Pseudomonas putida Quinone reductase (chrR)

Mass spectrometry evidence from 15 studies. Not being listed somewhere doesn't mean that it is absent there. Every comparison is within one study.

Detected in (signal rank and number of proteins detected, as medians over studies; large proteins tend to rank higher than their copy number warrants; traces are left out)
- cultured cells | #430 of 2000 (15 studies, middle half 360 to 520)

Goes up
- engineered Pseudomonas putida KT2440 strain 2162 cells; fleQ deletion vs parent strain: 1.7x (n=4)
- engineered Pseudomonas putida KT2440 strain 2162 cells; gacA deletion vs parent strain: 1.8x (n=4)
- Pseudomonas putida KT2440 wild-type strain cultures; acetate vs glucose as carbon source: 4.5x (n=3)
- cells of engineered Pseudomonas putida KT2440 strains; evolved strain LSM1 vs parental strain JE3692, both in high sugar mixture medium: 3.6x (n=4)
- Pseudomonas putida KT2440 engineered strain 2595; 48 h vs 8 h in tubes: 1.6x (n=3)

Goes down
- engineered Pseudomonas putida KT2440 strain grown in M9 minimal medium; L-malate added to D-alanine vs D-alanine alone: 2x (n=3)
- Pseudomonas putida KT2440 strain HGL0496 cultured in M9 glucose medium; isoprenol vs no isoprenol: 2.1x (n=3)
- Pseudomonas putida KT2440 strain HGL0500 cultured in M9 glucose medium; isoprenol vs no isoprenol: 2.6x (n=3)
- Pseudomonas putida KT2440 strain HGL0638 cultured in M9 glucose medium; isoprenol vs no isoprenol: 2.2x (n=3)
- Pseudomonas putida KT2440 strain HGL0640 cultured in M9 glucose medium; isoprenol vs no isoprenol: 2.2x (n=3)
- Pseudomonas putida KT2440 CRISPRi strains engineered for isoprenol production; CRISPRi PP_0368+PP_0812+PP_4189 vs control strain: 1.7x (n=3)
- Pseudomonas putida KT2440 CRISPRi strains engineered for isoprenol production; CRISPRi PP_0751+PP_1317 vs control strain: 1.6x (n=3)
- Pseudomonas putida KT2440 CRISPRi strains engineered for isoprenol production; CRISPRi PP_0751+PP_2136 vs control strain: 1.9x (n=3)
- Pseudomonas putida KT2440 CRISPRi strains engineered for isoprenol production; CRISPRi PP_0812+PP_0815+PP_2136 vs control strain: 1.7x (n=3)
- Pseudomonas putida KT2440 CRISPRi strains engineered for isoprenol production; CRISPRi PP_0812+PP_2136 vs control strain: 1.5x (n=3)
- genome-reduced Pseudomonas putida KT2440 SEM1.4 cells grown on acetate minimal medium; acetate-evolved clone vs parental strain, both grown in 100 mM acetate: 5.1x (n=4)
- genome-reduced Pseudomonas putida KT2440 SEM1.4 cells grown on acetate minimal medium; gacA E197K and fabB L77P double mutant vs parental strain, both grown in 100 mM acetate: 4.4x (n=4)